== Homo sapiens Calcium-dependent secretion activator 1 (CADPS) ==

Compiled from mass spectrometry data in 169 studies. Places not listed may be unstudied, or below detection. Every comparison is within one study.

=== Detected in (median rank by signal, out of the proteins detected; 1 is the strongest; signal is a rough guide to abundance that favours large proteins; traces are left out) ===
  premotor cortex | no. 65 of 3700 (1 study)
  hippocampal graft (Homo sapiens with Mus musculus) | no. 290 of 7600 (1 study)
  epiretinal membrane | no. 130 of 1200 (1 study)
  temporal cortex | no. 460 of 4800 (2 studies, 430 to 500)
  Purkinje cells | no. 420 of 3400 (1 study)
  cerebral cortex | no. 540 of 5500 (5 studies, 290 to 730)
  iPSC-derived neural cells | no. 660 of 8300 (1 study)
  dorsolateral prefrontal cortex | no. 400 of 2800 (1 study)
  pancreatic islets | no. 530 of 4700 (3 studies, 460 to 2900)
  hippocampus | no. 530 of 4100 (4 studies, 400 to 2500)
  iPSC-derived neuronal cells | no. 730 of 7600 (1 study)
  sensorimotor cortex | no. 490 of 3200 (1 study)
  retina | no. 560 of 4100 (2 studies, 220 to 900)
  medulloblastoma tumor | no. 800 of 8300 (1 study)
  prefrontal cortex | no. 360 of 1600 (3 studies, 210 to 820)
  pancreatic neuroendocrine neoplasm | no. 760 of 7000 (1 study)
  pheochromocytoma cells | no. 560 of 3600 (1 study)
  middle temporal gyrus | no. 550 of 3200 (1 study)
  temporal lobe | no. 610 of 3800 (1 study)
  frontal cortex | no. 600 of 3500 (6 studies, 290 to 820)
  brain | no. 700 of 4700 (5 studies, 630 to 2300)
  meninges | no. 530 of 2400 (1 study)
  dentate gyrus | no. 750 of 4900 (1 study)
  D283 Med cells | no. 1100 of 9600 (1 study)
  occipital cortex | no. 680 of 3800 (1 study)
  cerebellum | no. 680 of 3700 (5 studies, 220 to 770)
  cortical organoids | no. 800 of 4900 (4 studies, 270 to 1400)
  induced neurons | no. 920 of 5900 (5 studies, 550 to 1800)
  iPSC-derived neurons | no. 1000 of 6900 (5 studies, 510 to 3300)
  Burkitt lymphoma tumor | no. 880 of 4900 (1 study)
  parietal cortex | no. 820 of 3700 (1 study)
  iPSC-derived dopaminergic neurons | no. 1300 of 8800 (1 study)
  olfactory bulb | no. 770 of 3000 (2 studies, 530 to 1000)
  cerebellar cortex | no. 570 of 1500 (1 study)
  brainstem | no. 1000 of 4000 (1 study)
  white matter | no. 800 of 2600 (5 studies, 180 to 2000)
  substantia nigra | no. 910 of 3200 (4 studies, 280 to 1000)
  pluripotent stem cell-derived neurons | no. 1100 of 4100 (1 study)
  stem cell-derived islets | no. 1200 of 4700 (1 study)
  MKL-1 cells (Homo sapiens with Merkel cell polyomavirus) | no. 1100 of 3900 (1 study)
  WaGa cells (Homo sapiens with Merkel cell polyomavirus) | no. 1100 of 4200 (1 study)
  midbrain organoids | no. 1200 of 4400 (2 studies, 980 to 1300)
  COR-L24 cells | no. 1700 of 8500 (1 study)
  motor cortex | no. 1000 of 3000 (1 study)
  brain organoids (Homo sapiens with Oropouche virus) | no. 1400 of 5200 (1 study)
  medulla oblongata | no. 1100 of 2900 (1 study)
  cortical plate | no. 1000 of 2600 (1 study)
  iPSC-derived cortical neurons | no. 1500 of 5500 (2 studies, 120 to 2900)
  medulloblastoma | no. 1800 of 7700 (2 studies, 770 to 2900)
  iPSC-derived midbrain dopaminergic neurons | no. 1700 of 6800 (2 studies, 1000 to 2400)
  VCaP cells | no. 1800 of 7100 (1 study)
  adrenal medulla | no. 1100 of 2400 (1 study)
  temporal artery | no. 1400 of 4200 (1 study)
  LS180 cells | no. 2400 of 11000 (1 study)
  frontal lobe | no. 1300 of 3000 (1 study)
  cerebral organoids | no. 2000 of 6500 (6 studies, 1700 to 3100)
  testis | no. 1200 of 2000 (1 study)
  PeTa cells | no. 1600 of 3700 (1 study)
  left atrium | no. 1900 of 5300 (1 study)
  NCI-H660 cells | no. 2600 of 9500 (1 study)
  intestinal epithelial cell monolayers | no. 2000 of 5500 (1 study)
  ovarian tumor | no. 2600 of 8900 (1 study)
  telencephalic organoids | no. 2300 of 5900 (1 study)
  exocrine pancreas | no. 2400 of 6700 (1 study)
  pancreatic β-like cell spheroids | no. 1500 of 2400 (1 study)
  adrenal gland | no. 2200 of 4900 (2 studies, 1800 to 2500)
  skin-derived mast cells | no. 2000 of 4100 (1 study)
  glioblastoma tumor | no. 1800 of 3100 (1 study)
  colon organoids | no. 2500 of 5400 (2 studies, 1300 to 3700)
  craniopharyngioma | no. 2500 of 5300 (1 study)
  neurons | no. 2700 of 5800 (1 study)
  mammary xenograft tumor (Homo sapiens with Mus musculus) | no. 3200 of 8100 (1 study)
  double-positive cells | no. 2700 of 5800 (1 study)
  CA1 region of hippocampus | no. 2600 of 5300 (1 study)
  enteroids | no. 2900 of 6300 (1 study)
  right atrium | no. 2600 of 5200 (2 studies, 2400 to 2800)
  LS174T cells | no. 2200 of 3500 (1 study)
  occipital artery | no. 2400 of 4200 (1 study)
  heart left ventricle | no. 2800 of 5300 (2 studies, 1100 to 4500)
  SH-SY5Y cells | no. 3400 of 7500 (5 studies, 890 to 5700)
  anterior lens capsule | no. 2900 of 5500 (1 study)
  perirhinal cortex | no. 2800 of 4900 (1 study)
  colorectal cancer organoids | no. 3200 of 6300 (2 studies, 2200 to 4200)
  U-87 MG cells | no. 2900 of 4900 (2 studies, 1100 to 4600)
  entorhinal cortex | no. 2900 of 4800 (1 study)
  transplanted colon organoids | no. 2900 of 4700 (1 study)
  SK-MEL-28 cells | no. 4400 of 11000 (1 study)
  dermal fibroblasts | no. 3300 of 5700 (1 study)
  pancreatic tumor | no. 4100 of 8200 (2 studies, 3200 to 5000)
  high-grade glioma | no. 3100 of 4600 (1 study)
  urothelial cells | no. 3900 of 7500 (1 study)
  SK-N-BE(2)-C cells | no. 3100 of 4700 (1 study)
  MAST109 cells | no. 4300 of 8700 (1 study)
  interventricular septum | no. 3500 of 5400 (1 study)
  left ventricle | no. 3700 of 6100 (2 studies, 2700 to 4700)
  melanoma | no. 4100 of 7400 (2 studies, 3700 to 4500)
  urothelial cells (Homo sapiens with BK polyomavirus) | no. 4200 of 7500 (1 study)
  induced pluripotent stem cells | no. 4100 of 7200 (1 study)
  KCNR cells | no. 4500 of 8700 (1 study)
  exocrine pancreas parenchyma | no. 3700 of 5900 (1 study)
  Merkel cell carcinoma xenograft tumor (Homo sapiens with Mus musculus) | no. 5100 of 11000 (1 study)
  glioblastoma | no. 4500 of 8300 (2 studies, 3600 to 5400)
  neural progenitor cells | no. 4200 of 6500 (2 studies, 3400 to 5000)
  iPSC-derived cardiomyocytes | no. 4800 of 8500 (2 studies, 3700 to 5800)
  myocardium | no. 4000 of 6000 (1 study)
  Mast97 cells | no. 4900 of 8700 (1 study)
  colon goblet cells | no. 4300 of 6800 (1 study)
  jejunal enteroids | no. 4700 of 6700 (1 study)
  TT cells | no. 5200 of 8100 (1 study)
  BE(2)-C cells | no. 5100 of 7400 (1 study)
  embryoid bodies | no. 5000 of 7200 (1 study)
  embryonic stem cells | no. 6000 of 9300 (2 studies, 6000 to 6100)
  foreskin fibroblasts | no. 6000 of 8800 (1 study)
  MDA-MB-468 cells | no. 7500 of 11000 (1 study)

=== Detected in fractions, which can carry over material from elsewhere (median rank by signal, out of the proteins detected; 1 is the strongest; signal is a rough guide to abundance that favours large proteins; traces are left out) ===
  cerebral cortex, synaptoneurosomes | no. 150 of 5400 (1 study)
  fetal cortex cerebroids, insoluble extracellular matrix fraction | no. 120 of 2500 (1 study)
  fetal cortex cerebroids, soluble ECM fraction | no. 160 of 2800 (1 study)
  iPSC-derived cortical neurons, insoluble fraction | no. 210 of 3200 (1 study)
  brain, sarkosyl-insoluble fraction | no. 190 of 2500 (1 study)
  angular gyrus, Sarkosyl-soluble fraction | no. 260 of 4000 (1 study)
  substantia nigra pars compacta, neuromelanin granules | no. 150 of 1200 (1 study)
  cerebral cortex, insoluble fraction | no. 160 of 1200 (1 study)
  iPSC-derived motor neurons, synaptosomes | no. 310 of 3300 (1 study)
  spinal cord, synaptoneurosomes | no. 410 of 5500 (1 study)
  angular gyrus, sarkosyl-insoluble fraction | no. 730 of 7500 (1 study)
  cerebral cortex, microvessels | no. 750 of 6100 (1 study)
  frontal cortex, sarkosyl-insoluble fraction | no. 530 of 2100 (1 study)
  fetal cortex cerebroids, cellular CHAPS-soluble fraction | no. 610 of 2700 (1 study)
  white matter, extracellular vesicles | no. 780 of 3500 (1 study)
  retina, lysis buffer extract | no. 1200 of 4400 (1 study)
  retina, RIPA buffer extract | no. 1200 of 4600 (1 study)

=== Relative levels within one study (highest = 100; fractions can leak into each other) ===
  COR-L24 cells 100, TT cells 10, SU.86.86 cells 3

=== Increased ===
  day 43 vs day 0 of differentiation — human cerebral organoids derived from stem cells — 1.6x (n=4)
  day 70 vs day 0 of differentiation — human cerebral organoids derived from stem cells — 1.9x (n=4)
  day 120 vs day 0 of differentiation — human cerebral organoids derived from stem cells — 2x (n=4)
  14 days of differentiation (PBS) vs undifferentiated — human neural stem cells differentiated in culture for 14 days vs human neural stem cells in culture — 4.9x (n=3)
  embryoid body differentiation vs undifferentiated stem cells — embryoid bodies differentiated from human H9 embryonic stem cells vs human H9 embryonic stem cells — 1.3x (n=3)
  NCGC-6782 (1 µM, 24 h) vs DMSO — human HT-1080 cells — 4.8x (n=4)
  Ngn2-induced neurons (18 days) vs hiPSCs — human hiPSC-derived Ngn2-induced neurons vs human hiPSCs — 130x (n=2)
  day 2 vs day 0 of neuronal differentiation — H9 human embryonic stem cells differentiating into induced neurons by NGN2 induction — 2.4x (n=2)
  day 4 vs day 0 of neuronal differentiation — H9 human embryonic stem cells differentiating into induced neurons by NGN2 induction — 2.6x (n=2)
  day 6 vs day 0 of neuronal differentiation — H9 human embryonic stem cells differentiating into induced neurons by NGN2 induction — 4.6x (n=2)
  day 8 vs day 0 of neuronal differentiation — H9 human embryonic stem cells differentiating into induced neurons by NGN2 induction — 7.5x (n=2); this study has 2 more such comparisons
  9 days of differentiation vs undifferentiated iPSCs — human iPSC-derived NGN2-induced glial-free excitatory neurons (igNeurons) differentiated from iPSCs — 25x (n=3)
  day 40 neurons vs undifferentiated iPSCs — human iPSC-derived NGN2-induced glial-free excitatory neurons (igNeurons) differentiated from iPSCs — 43x (n=3)
  day 7 of neuronal induction vs undifferentiated iPSCs — human iPSC-derived cells carrying doxycycline-inducible NGN2, cultured feeder-free — 87x (n=3)
  day 14 of neuronal induction vs undifferentiated iPSCs — human iPSC-derived cells carrying doxycycline-inducible NGN2, cultured feeder-free — 76x (n=3)
  day 3 of neuronal differentiation vs undifferentiated iPSCs — human KOLF2.1J iPSCs differentiated into neurons in culture — 18x (n=5)
  day 7 of neuronal differentiation vs undifferentiated iPSCs — human KOLF2.1J iPSCs differentiated into neurons in culture — 50x (n=5)
  day 10 of neuronal differentiation vs undifferentiated iPSCs — human KOLF2.1J iPSCs differentiated into neurons in culture — 60x (n=5)
  day 14 of neuronal differentiation vs undifferentiated iPSCs — human KOLF2.1J iPSCs differentiated into neurons in culture — 75x (n=5); this study has 2 more such comparisons
  day 5 vs day 0 of doxycycline-induced NGN3 differentiation — human NGN3-inducible iPSC-derived neurons (NGN3m line) differentiated in culture — quantified only in Day 5 (n=3)
  day 5 vs day 3 of doxycycline-induced NGN3 differentiation — human NGN3-inducible iPSC-derived neurons (NGN3m line) differentiated in culture — 4.1x (n=3)
  day 15 of differentiation vs day 0, wild type — human LUHMES cells differentiated towards neurons in culture — quantified only in WT day 15 (n=3)
  doxycycline-induced CTTN knockdown vs uninduced — Mel-167 circulating melanoma tumor cell line with doxycycline-inducible CTTN shRNA — 1.7x (n=3)
  differentiation time point 10 vs time point 1 — human iPSC-derived patterned motor neurons — 5.5x (n=2)
  ONECUT2 induction with doxycycline vs uninduced — human NCI-H510 small cell lung cancer cells with doxycycline-inducible ONECUT2 — 2.9x (n=4)
  day 59 duct-like organoids vs day 13 pancreatic progenitors — pancreatic cells differentiated in vitro from human embryonic stem cell line HUES8 — 1.6x (n=3)
  differentiated vs undifferentiated, wild type — human SH-SY5Y neuroblastoma cells — quantified only in Diff WT (n=3)
  differentiation for 10 days vs undifferentiated, wild type — human SH-SY5Y neuroblastoma cells — 2.8x (n=3)
  TA shRNA knockdown vs no knockdown, both with doxycycline for 9 days — human WaGa Merkel cell carcinoma cells — 1.8x (n=3)
  TA shRNA knockdown vs wild type (10 days) — human WaGa Merkel cell carcinoma cells — 1.9x (n=3)

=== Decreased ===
  c9+FTLD-TDP vs healthy control — brain tissue from human donors — 2.2x (n=10)
  ancestral SARS-CoV-2 (3 days) vs UV-inactivated ancestral virus — human Calu-3 lung adenocarcinoma cells — 1.3x (n=3)
  development group (neonates and infants) vs children and adults — brain microvessels isolated from post-mortem human cortex — 2.2x (n=10)
  embryoid bodies vs iPSCs — embryoid bodies differentiated from human hi12 iPSCs vs human hi12 induced pluripotent stem cells — 1.6x (n=3)
  embryoid body differentiation vs undifferentiated stem cells — embryoid bodies differentiated from human HS980 embryonic stem cells vs human HS980 embryonic stem cells — 1.3x (n=3)
  cerebral amyloid angiopathy vs non-demented controls (Braak 0-3) — frontal cortex tissue homogenates from human donors — 2.3x (n=5)
  FAM134A/B/C, TEX264 and CCPG1 quintuple knockout vs wild type — day-12 induced neurons derived from human H9 embryonic stem cells — 1.3x (n=3)
  HTT antisense oligonucleotide vs non-targeting control antisense oligonucleotide — human iPSC-derived cortical neurons — 3.7x (n=5)
  apical-out suspension culture vs Matrigel culture, both in differentiation medium for 6 days — human jejunal enteroids derived from adult stem cells — 4.4x (n=4)
  day 120 vs day 40 in hSYN1::dTomato+ neurons — hSYN1::dTomato-positive cells FACS-sorted from telencephalic organoids grown from human H9 dual reporter stem cells — 2.4x (n=3)

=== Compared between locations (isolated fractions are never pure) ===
  density fraction 4 (endo-lysosomal-enriched EVs) vs fraction 1 (plasma membrane-enriched EVs) — extracellular vesicles isolated by density gradient from postmortem brain tissue of individuals with Alzheimer's disease — 2.7x higher (n=8)
  density fraction 8 vs fraction 1 — extracellular vesicles isolated by density gradient from postmortem brain tissue of individuals with Alzheimer's disease — 2.5x higher (n=5)
  isolated cerebral vessels vs bulk cortical tissue — cortical brain tissue of healthy adult humans — 4.9x lower (n=4)
  cortical plate vs ventricular zone — microdissected layers of human developing neocortex — 3.4x higher (n=4, technical repeats)
  cultured fibroblasts vs cultured keratinocytes — Homo sapiens — 4x higher (n=5)
  neurites vs somata, wild-type ZNF804A — Homo sapiens iPSC-derived cortical neurons — 2.1x higher (n=5)
  hSYN1::dTomato+ neurons vs SOX2::EGFP+ progenitors at day 40 — Homo sapiens — 1.4x higher (n=3)
  islets vs exocrine tissue, non-pregnant — Homo sapiens — 6.6x higher (n=6)
  tumor cell compartment vs stroma compartment, primary tumor — Homo sapiens — 15x higher (n=12)
  white matter vs cortex in control brain — laser-microdissected formalin-fixed post-mortem human brain tissue — 6.2x lower (n=3)

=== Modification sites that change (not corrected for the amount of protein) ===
  S261 phosphorylation (Q9ULU8): 30 min anti-IgM stimulation vs unstimulated, both with DMSO solvent — human BL-2 Burkitt lymphoma cells — 2.3x higher (n=2)
  S261 phosphorylation (Q9ULU8): 10% serum (10 min) vs untreated — human DLD-1 cells — 4.1x higher (n=4)
  S29 phosphorylation (Q9ULU8): 8 days vs 0 min of differentiation — human pluripotent stem cells differentiating into cerebral organoids — 2.6x higher (n=4)
  S91 phosphorylation (Q9ULU8): 4 days vs 0 min of differentiation — human pluripotent stem cells differentiating into cerebral organoids — 2.1x higher (n=4)
  S91 phosphorylation (Q9ULU8): 8 days vs 0 min of differentiation — human pluripotent stem cells differentiating into cerebral organoids — 2.6x higher (n=4)